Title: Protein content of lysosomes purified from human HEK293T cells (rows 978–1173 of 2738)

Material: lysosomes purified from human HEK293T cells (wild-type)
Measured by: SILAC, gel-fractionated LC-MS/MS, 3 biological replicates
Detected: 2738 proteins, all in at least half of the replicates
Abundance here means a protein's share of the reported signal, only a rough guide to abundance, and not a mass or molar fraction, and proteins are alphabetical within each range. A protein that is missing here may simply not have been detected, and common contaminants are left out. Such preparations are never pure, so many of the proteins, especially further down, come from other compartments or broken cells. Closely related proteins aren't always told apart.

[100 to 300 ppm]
gene name,protein id,description
APRT,P07741,Adenine phosphoribosyltransferase
ARF5,P84085,ADP-ribosylation factor 5
ARL13B,Q3SXY8,ADP-ribosylation factor-like protein 13B
ATP9A,O75110,Probable phospholipid-transporting ATPase IIA
CAT,P04040,Catalase
COPB1,P53618,Coatomer subunit beta
CSNK2A1,P68400,Casein kinase II subunit alpha
CYSTM1,Q9H1C7,Cysteine-rich and transmembrane domain-containing protein 1
EIF5A,P63241,Eukaryotic translation initiation factor 5A-1
GRPEL1,Q9HAV7,"GrpE protein homolog 1, mitochondrial"
HNRNPR,O43390,Heterogeneous nuclear ribonucleoprotein R
MCOLN1,Q9GZU1,Mucolipin-1
MRE11,P49959,Double-strand break repair protein MRE11
PRKAR2A,P13861,cAMP-dependent protein kinase type II-alpha regulatory subunit
RAB4A,P20338,Ras-related protein Rab-4A
RBBP4,Q09028,Histone-binding protein RBBP4
RNF19B,Q6ZMZ0,E3 ubiquitin-protein ligase RNF19B
RPL31,P62899,Large ribosomal subunit protein eL31
SLC44A1,Q8WWI5,Choline transporter-like protein 1
SUCLG2,Q96I99,"Succinate--CoA ligase [GDP-forming] subunit beta, mitochondrial"
TPCN2,Q8NHX9,Two pore channel protein 2

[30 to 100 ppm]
symbol,accession,protein name
ABCD4,O14678,Lysosomal cobalamin transporter ABCD4
ABHD17B,Q5VST6,Alpha/beta hydrolase domain-containing protein 17B
ACADSB,P45954,"Short/branched chain specific acyl-CoA dehydrogenase, mitochondrial"
ACOT2,P49753,"Acyl-coenzyme A thioesterase 2, mitochondrial"
ACTL6A,O96019,Actin-like protein 6A
ACTN1,P12814,Alpha-actinin-1
AGFG1,P52594,Arf-GAP domain and FG repeat-containing protein 1
AHSA1,O95433,Activator of 90 kDa heat shock protein ATPase homolog 1
ANAPC7,Q9UJX3,Anaphase-promoting complex subunit 7
ANXA11,P50995,Annexin A11
ARPC3,O15145,Actin-related protein 2/3 complex subunit 3
ARSK,Q6UWY0,Arylsulfatase K
ATP8A1,Q9Y2Q0,Phospholipid-transporting ATPase IA
AUP1,Q9Y679,Lipid droplet-regulating VLDL assembly factor AUP1
AURKB,Q96GD4,Aurora kinase B
B4GAT1,O43505,"Beta-1,4-glucuronyltransferase 1"
BACE2,Q9Y5Z0,Beta-secretase 2
BAX,Q07812,Apoptosis regulator BAX
BCL2L12,Q9HB09,Bcl-2-like protein 12
BLMH,Q13867,Bleomycin hydrolase
BMPR2,Q13873,Bone morphogenetic protein receptor type-2
BORCS8,Q96FH0,BLOC-1-related complex subunit 8
BUB3,O43684,Mitotic checkpoint protein BUB3
C1orf198,Q9H425,Uncharacterized protein C1orf198
C4A,P0C0L4,Complement C4-A
CAD,P27708,Multifunctional protein CAD
CAMK2D,Q13557,Calcium/calmodulin-dependent protein kinase type II subunit delta
CAP1,Q01518,Adenylyl cyclase-associated protein 1
CAPRIN1,Q14444,Caprin-1
CBX3,Q13185,Chromobox protein homolog 3
CD320,Q9NPF0,CD320 antigen
CFAP298,P57076,Cilia- and flagella-associated protein 298
CHCHD3,Q9NX63,MICOS complex subunit MIC19
CLPTM1,O96005,Putative lipid scramblase CLPTM1
CMIP,Q8IY22,C-Maf-inducing protein
COPB2,P35606,Coatomer subunit beta'
CPD,O75976,Carboxypeptidase D
CPE,P16870,Carboxypeptidase E
CPOX,P36551,"Oxygen-dependent coproporphyrinogen-III oxidase, mitochondrial"
CRKL,P46109,Crk-like protein
CRTAP,O75718,Cartilage-associated protein
CSK,P41240,Tyrosine-protein kinase CSK
CSNK1E,P49674,Casein kinase I isoform epsilon
CYFIP1,Q7L576,Cytoplasmic FMR1-interacting protein 1
DARS1,P14868,"Aspartate--tRNA ligase, cytoplasmic"
DBN1,Q16643,Drebrin
DBNL,Q9UJU6,Drebrin-like protein
DCTN2,Q13561,Dynactin subunit 2
DDX39A,O00148,ATP-dependent RNA helicase DDX39A
DDX6,P26196,Probable ATP-dependent RNA helicase DDX6
DHRS7,Q9Y394,Dehydrogenase/reductase SDR family member 7
DHX30,Q7L2E3,ATP-dependent RNA helicase DHX30
EMC8,O43402,ER membrane protein complex subunit 8
EPHA3,P29320,Ephrin type-A receptor 3
EPHB4,P54760,Ephrin type-B receptor 4
FAT1,Q14517,Protocadherin Fat 1
FDFT1,P37268,Squalene synthase
FUS,P35637,RNA-binding protein FUS
GART,P22102,Trifunctional purine biosynthetic protein adenosine-3
GINM1,Q9NU53,Glycoprotein integral membrane protein 1
GNAQ,P50148,Guanine nucleotide-binding protein G(q) subunit alpha
GPC1,P35052,Glypican-1
GPC4,O75487,Glypican-4
GSK3A,P49840,Glycogen synthase kinase-3 alpha
HDHD5,Q9BXW7,Haloacid dehalogenase-like hydrolase domain-containing 5
HLA-B,P01889,"HLA class I histocompatibility antigen, B alpha chain"
HLA-C,P10321,"HLA class I histocompatibility antigen, C alpha chain"
HMGN1,P05114,Non-histone chromosomal protein HMG-14
HNRNPAB,D6R9P3,Heterogeneous nuclear ribonucleoprotein A/B
IARS2,Q9NSE4,"Isoleucine--tRNA ligase, mitochondrial"
IDH3B,O43837,"Isocitrate dehydrogenase [NAD] subunit beta, mitochondrial"
IDH3G,P51553,"Isocitrate dehydrogenase [NAD] subunit gamma, mitochondrial"
IQGAP3,Q86VI3,Ras GTPase-activating-like protein IQGAP3
IST1,P53990,IST1 homolog
JAK1,P23458,Tyrosine-protein kinase JAK1
KIF2A,O00139,Kinesin-like protein KIF2A
KLRG2,A4D1S0,Killer cell lectin-like receptor subfamily G member 2
LAMC1,P11047,Laminin subunit gamma-1
LNPEP,Q9UIQ6,Leucyl-cystinyl aminopeptidase
LRP12,Q9Y561,Low-density lipoprotein receptor-related protein 12
LRPAP1,P30533,Alpha-2-macroglobulin receptor-associated protein
MAP1LC3B,Q9GZQ8,Microtubule-associated protein 1 light chain 3 beta
MAP4K4,O95819,Mitogen-activated protein kinase kinase kinase kinase 4
MAPRE1,Q15691,Microtubule-associated protein RP/EB family member 1
MERTK,Q12866,Tyrosine-protein kinase Mer
MFAP3,P55082,Microfibril-associated glycoprotein 3
MLEC,Q14165,Malectin
MRPL44,Q9H9J2,Large ribosomal subunit protein mL44
MRPS30,Q9NP92,Large ribosomal subunit protein mL65
MSH2,P43246,DNA mismatch repair protein Msh2
MSH6,P52701,DNA mismatch repair protein Msh6
MTOR,P42345,Serine/threonine-protein kinase mTOR
NDUFAF4,Q9P032,NADH dehydrogenase [ubiquinone] 1 alpha subcomplex assembly factor 4
NUP54,Q7Z3B4,Nucleoporin p54
PAFAH1B1,P43034,Platelet-activating factor acetylhydrolase IB subunit beta
PARK7,Q99497,Parkinson disease protein 7
PCDH7,A0A087X2C4,Protocadherin-7
PDCD10,Q9BUL8,Programmed cell death protein 10
PDLIM1,O00151,PDZ and LIM domain protein 1
PDXDC1,Q6P996,Pyridoxal-dependent decarboxylase domain-containing protein 1
PEF1,Q9UBV8,Peflin
PIBF1,Q8WXW3,Progesterone-induced-blocking factor 1
PIK3R2,O00459,Phosphatidylinositol 3-kinase regulatory subunit beta
PLD1,Q13393,Phospholipase D1
PLK1,P53350,Serine/threonine-protein kinase PLK1
PLOD1,Q02809,"Procollagen-lysine,2-oxoglutarate 5-dioxygenase 1"
PLOD3,O60568,Multifunctional procollagen lysine hydroxylase and glycosyltransferase LH3
PPA2,Q9H2U2,"Inorganic pyrophosphatase 2, mitochondrial"
PRDX5,P30044,"Peroxiredoxin-5, mitochondrial"
PRKACA,P17612,cAMP-dependent protein kinase catalytic subunit alpha
PRMT1,Q99873,Protein arginine N-methyltransferase 1
PSIP1,O75475,PC4 and SFRS1-interacting protein
PSMA1,P25786,Proteasome subunit alpha type-1
PSMA7,O14818,Proteasome subunit alpha type-7
PTPN11,Q06124,Tyrosine-protein phosphatase non-receptor type 11
PTPRU,Q92729,Receptor-type tyrosine-protein phosphatase U
PYCR1,P32322,"Pyrroline-5-carboxylate reductase 1, mitochondrial"
PYCR2,Q96C36,Pyrroline-5-carboxylate reductase 2
PYGL,P06737,"Glycogen phosphorylase, liver form"
RAB24,Q969Q5,Ras-related protein Rab-24
RAE1,P78406,mRNA export factor RAE1
RAP2B,P61225,Ras-related protein Rap-2b
RARS1,P54136,"Arginine--tRNA ligase, cytoplasmic"
RDH11,Q8TC12,Retinol dehydrogenase 11
RECQL,P46063,ATP-dependent DNA helicase Q1
RHEB,Q15382,GTP-binding protein Rheb
RHOB,P62745,Rho-related GTP-binding protein RhoB
RPL12,P30050,Large ribosomal subunit protein uL11
RPL17,P18621,Large ribosomal subunit protein uL22
RPL8,P62917,Large ribosomal subunit protein uL2
RPS26,P62854,Small ribosomal subunit protein eS26
RPS28,P62857,Small ribosomal subunit protein eS28
RPS7,P62081,Small ribosomal subunit protein eS7
SAR1A,Q9NR31,Small COPII coat GTPase SAR1A
SCFD1,Q8WVM8,Sec1 family domain-containing protein 1
SCRIB,Q14160,Protein scribble homolog
SEC62,Q99442,Translocation protein SEC62
SEPTIN9,Q9UHD8,Septin-9
SERPINB6,P35237,Serpin B6
SLC1A3,P43003,Excitatory amino acid transporter 1
SLC25A1,P53007,"Tricarboxylate transport protein, mitochondrial"
SLC26A11,Q86WA9,Sodium-independent sulfate anion transporter
SLC27A2,O14975,Long-chain fatty acid transport protein 2
SLC29A1,Q99808,Equilibrative nucleoside transporter 1
SLC49A4,Q96SL1,Solute carrier family 49 member 4
SLC52A2,Q9HAB3,"Solute carrier family 52, riboflavin transporter, member 2"
SLC6A6,P31641,Sodium- and chloride-dependent taurine transporter
SLC7A2,P52569,Cationic amino acid transporter 2
SNAP47,Q5SQN1,Synaptosomal-associated protein 47
SNX3,O60493,Sorting nexin-3
SNX5,Q9Y5X3,Sorting nexin-5
SPART,Q8N0X7,Spartin
SPPL2B,Q8TCT7,Signal peptide peptidase-like 2B
SRI,P30626,Sorcin
STARD3,Q14849,StAR-related lipid transfer protein 3
STEAP3,Q658P3,Metalloreductase STEAP3
TARS1,P26639,"Threonine--tRNA ligase 1, cytoplasmic"
TFG,Q92734,Protein TFG
TMED5,Q9Y3A6,Transmembrane emp24 domain-containing protein 5
TMEM165,Q9HC07,Putative divalent cation/proton antiporter TMEM165
TOMM70,O94826,Mitochondrial import receptor subunit TOM70
TPM2,P07951,Tropomyosin beta chain
TPR,P12270,Nucleoprotein TPR
TTMP,Q5BVD1,TPA-induced transmembrane protein
TUBB2A,Q13885,Tubulin beta-2A chain
TXLNA,P40222,Alpha-taxilin
TYRO3,Q06418,Tyrosine-protein kinase receptor TYRO3
UBIAD1,Q9Y5Z9,UbiA prenyltransferase domain-containing protein 1
USO1,O60763,General vesicular transport factor p115
VPS26B,Q4G0F5,Vacuolar protein sorting-associated protein 26B
VPS28,Q9UK41,Vacuolar protein sorting-associated protein 28 homolog
VPS4B,O75351,Vacuolar protein sorting-associated protein 4B
WDR1,O75083,WD repeat-containing protein 1
WWP2,O00308,NEDD4-like E3 ubiquitin-protein ligase WWP2
XPR1,Q9UBH6,Solute carrier family 53 member 1